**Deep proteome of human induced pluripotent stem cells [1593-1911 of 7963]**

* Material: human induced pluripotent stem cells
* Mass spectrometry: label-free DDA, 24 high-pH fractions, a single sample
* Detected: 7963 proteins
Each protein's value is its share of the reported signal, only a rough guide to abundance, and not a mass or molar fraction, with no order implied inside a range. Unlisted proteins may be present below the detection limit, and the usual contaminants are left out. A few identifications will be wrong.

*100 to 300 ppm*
gene_name	accession
ACAT1	P24752
ACTA1/ACTC1/ACTG2	P68133
ALDH6A1	Q02252
AP1M2	Q9Y6Q5
AP3M1	Q9Y2T2
ARPC5L	Q9BPX5
ATRX	P46100
BCCIP	Q9P287
BID	P55957
BRCC3	P46736
BUB1	O43683
CCDC86	Q9H6F5
CD2AP	Q9Y5K6
CDC42	P60953
CEP170	H0Y2V6
CHCHD3	Q9NX63
COPZ1	P61923
CWC27	Q6UX04
CYRIB	Q9NUQ9
DCAF7	P61962
DICER1	Q9UPY3
DLAT	P10515
DNAJA3	Q96EY1
DNAJC17	Q9NVM6
DNAJC7	Q99615
DNAJC8	O75937
DYNC1I2	Q13409
EHD4	Q9H223
EIF2AK4	Q9P2K8
EPHA1	P21709
ERO1A	Q96HE7
ETFB	P38117
EXOSC5	Q9NQT4
FAM50A	Q14320
FHOD1	Q9Y613
FLVCR1	Q9Y5Y0
GALNT7	Q86SF2
GAPVD1	Q14C86
GNA13	Q14344
GPC4	O75487
HBS1L	Q9Y450
HLTF	Q14527
HMGN3/HMGN2	Q15651
HPRT1	P00492
IMPDH1	P20839
INTS5	Q6P9B9
ITGA6	P23229
KIF2C	Q99661
KIF5C	O60282
LAS1L	Q9Y4W2
LGMN	Q99538
LIMA1	Q9UHB6
LIN7A	O14910
LPP	Q93052
LSM14B	Q9BX40
LSS	P48449
MAPRE1	Q15691
MDC1	Q14676
METTL13	Q8N6R0
MRPL4	Q9BYD3
MRPS23	Q9Y3D9
MYEF2	Q9P2K5
MYG1	Q9HB07
NDUFAB1	O14561
NIBAN2	Q96TA1
NOP9	Q86U38
NOSIP	Q9Y314
NUDT16L1	Q9BRJ7
PACSIN2	Q9UNF0
PCID2	Q5JVF3
PDCD10	Q9BUL8
PDHB	P11177
PEA15	Q15121
PGLS	O95336
PGP	A6NDG6
PIK3R4	Q99570
PLPBP	O94903
POFUT1	Q9H488
POGZ	Q7Z3K3
PON2	Q15165
PPAN	Q9NQ55
PRKAR1A	P10644
PRKRA	O75569
PRPF31	Q8WWY3
PTPN1	P18031
PUS1	Q9Y606
RAD23B	P54727
RAI14	Q9P0K7
RBM12B	Q8IXT5
RCOR2	Q8IZ40
RIC8A	Q9NPQ8
RIMOC1	A6NDU8
RPL23	P62829
RPL38	P63173
RRS1	Q15050
SACS	Q9NZJ4
SCLY	Q96I15
SEC23A	Q15436
SF3A2	Q15428
SKIC8	Q9GZS3
SMARCE1	Q969G3
SNU13	P55769
SNX27	Q96L92
SUCLG1	P53597
TAF15	Q92804
TCF25	Q9BQ70
THUMPD1	Q9NXG2
TICAM2/TMED7	Q86XR7
TMEM256	Q8N2U0
TMEM33	P57088
TMOD3	Q9NYL9
TPMT	P51580
TRAPPC8	Q9Y2L5
TRIM33	Q9UPN9
TTF2	Q9UNY4
TXNDC17	Q9BRA2
U2AF1	Q01081
UBA5	Q9GZZ9
UTP18	Q9Y5J1
WDR33	Q9C0J8
XPO4	Q9C0E2
YKT6	O15498
ZC3H15	Q8WU90
ZC3HC1	Q86WB0
ZCCHC8	Q6NZY4

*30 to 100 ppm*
gene	accession
AAMP	Q13685
ABHD10	Q9NUJ1
ACO1	P21399
ACSL4	O60488
ADPGK	Q9BRR6
AKAP13	Q12802
ANAPC5	Q9UJX4
ANAPC7	Q9UJX3
ANXA7	P20073
APMAP	Q9HDC9
ARFIP2	P53365
ARGLU1	Q9NWB6
ARHGEF1	Q92888
ARID2	Q68CP9
ARL8A	Q96BM9
ARMCX2	Q7L311
ASMTL	O95671
ATP6V0A1	Q93050
ATP6V1D	Q9Y5K8
ATXN2	Q99700
AURKB	Q96GD4
BARGIN/SH3BP1	Q6ZT62
BCR	P11274
BRAT1	Q6PJG6
BRD2	P25440
BTF3L4	Q96K17
CDK2	P24941
CDK5RAP1	Q96SZ6
CEP131	Q9UPN4
CHTF18	Q8WVB6
COPS5	Q92905
COQ5	Q5HYK3
CORO1B	Q9BR76
CPT2	P23786
CROCC	Q5TZA2
CTCF	P49711
CUL4B	Q13620
DCAF13	Q9NV06
DECR1	Q16698
DIS3L2	Q8IYB7
DLST	P36957
DNAJC2	Q99543
DNAJC3	Q13217
DUSP3	P51452
ECH1	Q13011
EEA1	Q15075
EIF2AK2	P19525
EIF2B3	Q9NR50
ENPP1	P22413
ENSA	O43768
EP300	Q09472
ERCC2	P18074
ERGIC1	Q969X5
ESRP1	Q6NXG1
ETHE1	O95571
EXOC1	Q9NV70
EXOC5	O00471
EXOSC9	Q06265
FAM83D	Q9H4H8
GATC	O43716
GGH	Q92820
GMDS	O60547
GOLGA2	Q08379
GPD2	P43304
GRWD1	Q9BQ67
GSTO1	P78417
GYS1	P13807
HADH	Q16836
HEXB	P07686
HSPA14	Q0VDF9
HSPB1	P04792
HYPK	Q9NX55
IDI1	Q13907
IGF2BP2	Q9Y6M1
ILK	Q13418
ILVBL	A1L0T0
IPO8	O15397
IRGQ	Q8WZA9
KIF21A	Q7Z4S6
KIF4A	O95239
KLC4	Q9NSK0
KNTC1	P50748
KPNA1	P52294
KPNA4	O00629
KYAT3	Q6YP21
LARP4	Q71RC2
LLGL2	Q6P1M3
MCU	Q8NE86
MED27	Q6P2C8
MGME1	Q9BQP7
MPRIP	Q6WCQ1
MTAP	Q13126
MYH14	Q7Z406
NAA35	Q5VZE5
NAPA	P54920
NAV1	Q8NEY1
NCOA5	Q9HCD5
NDRG3	Q9UGV2
NFS1	Q9Y697
NGDN	Q8NEJ9
NME4	O00746
NUDT11	Q96G61
NUDT9	Q9BW91
NVL	O15381
ORC2	Q13416
OSBPL8	Q9BZF1
OSGEP	Q9NPF4
OTUD4	Q01804
OTUD6B	Q8N6M0
PAK4	O96013
PAPOLA	P51003
PCK2	Q16822
PDLIM5	Q96HC4
PDP1	Q9P0J1
PEG10	Q86TG7
PELO	Q9BRX2
PGM2	Q96G03
PHF6	Q8IWS0
PLEKHA5	Q9HAU0
PLIN3	O60664
PODXL	O00592
PPIE	Q9UNP9
PPP1CB	P62140
PPP1R12A	O14974
PPP1R14B	Q96C90
PPWD1	Q96BP3
PRMT3	O60678
PSAP	P07602
PTBP3	O95758
RAB14	P61106
RAB21	Q9UL25
RAB7A	P51149
RAE1	P78406
RAP1GDS1	P52306
RBM26	Q5T8P6
RFC1	P35251
RNF213	Q63HN8
RPL22L1	Q6P5R6
RPL27A	P46776
RPL28	P46779
RPRD2	Q5VT52
RRP9	O43818
SART3	Q15020
SDCBP	O00560
SEMA4B	Q9NPR2
SHPK	Q9UHJ6
SLC25A11	Q02978
SLC39A10	Q9ULF5
SNRPA	P09012
SNX6	Q9UNH7
SORD	Q00796
SPAG9	O60271
SPEN	Q96T58
SQSTM1	Q13501
SRP68	Q9UHB9
STAM	Q92783
STRN4	Q9NRL3
STX4	Q12846
STX5	Q13190
STXBP2	Q15833
SUGP2	Q8IX01
SUMO2	P61956
SWAP70	Q9UH65
TARS2	Q9BW92
TIA1	P31483
TLK1	Q9UKI8
TPD52L2	O43399
TRMT1	Q9NXH9
TXNDC5	Q8NBS9
TXNDC9	O14530
TYMS	P04818
UBA3	Q8TBC4
UBE2Z	Q9H832
UBE4A	Q14139
UBQLN2	Q9UHD9
UNG	P13051
UPF2	Q9HAU5
UTP25	Q68CQ4
VASP	P50552
VPS16	Q9H269
VPS33A	Q96AX1
VPS45	Q9NRW7
WASHC5	Q12768
WBP11	Q9Y2W2
WDFY1	Q8IWB7
WDR77	Q9BQA1
YTHDF2	Q9Y5A9
ZC3H13	Q5T200
ZCCHC3	Q9NUD5
ZFP36L2	P47974
ZNF451	Q9Y4E5
ZNF532	Q9HCE3
ZSCAN10	Q96SZ4
ZW10	O43264